**srx1 Sulfiredoxin, Schizosaccharomyces pombe**

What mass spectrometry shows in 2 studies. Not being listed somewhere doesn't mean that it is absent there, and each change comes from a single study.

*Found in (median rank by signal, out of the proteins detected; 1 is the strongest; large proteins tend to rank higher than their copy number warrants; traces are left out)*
- cultured cells | rank 1300 of 2300 (1 study)

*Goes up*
- Schizosaccharomyces pombe whole-cell lysates; phosphate-free medium for 4 h vs before starvation: 2.5x
- Schizosaccharomyces pombe whole-cell lysates; phosphate-free medium for 8 h vs before starvation: 3.8x
- Schizosaccharomyces pombe whole-cell lysates; phosphate-free medium for 12 h vs before starvation: 4.1x
- Schizosaccharomyces pombe whole-cell lysates; phosphate-free medium for 24 h vs before starvation: 4.3x